## Mesocricetus auratus Dhcr7 (7-dehydrocholesterol reductase)

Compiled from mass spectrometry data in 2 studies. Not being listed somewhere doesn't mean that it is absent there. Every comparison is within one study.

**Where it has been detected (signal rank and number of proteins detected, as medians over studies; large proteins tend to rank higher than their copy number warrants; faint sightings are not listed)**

BHK-21 cells — rank 1700 of 7000 (1 study)
inferior colliculus — rank 2300 of 5000 (1 study)

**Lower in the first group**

4 °C cold exposure vs 37 °C [hamster BHK-21 fibroblast cells]: 1.4x (n=4)